Mycobacterium tuberculosis pepA Probable cytosol aminopeptidase [P9WHT3]

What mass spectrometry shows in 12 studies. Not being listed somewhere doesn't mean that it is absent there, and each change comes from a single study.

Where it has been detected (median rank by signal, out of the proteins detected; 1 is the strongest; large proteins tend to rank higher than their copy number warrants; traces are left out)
- cultured cells [#180 of 2000 (11 studies, middle half 120 to 270)]

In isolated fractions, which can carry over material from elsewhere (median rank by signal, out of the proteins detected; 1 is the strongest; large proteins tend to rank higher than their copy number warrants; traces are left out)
- cultured cells, culture medium [#4 of 730 (1 study)]

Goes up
- acid stress pH 4.5 vs pH 6.5, in culture filtrate of Mycobacterium tuberculosis clinical isolate S169 cultures: 3.1-fold (n=3)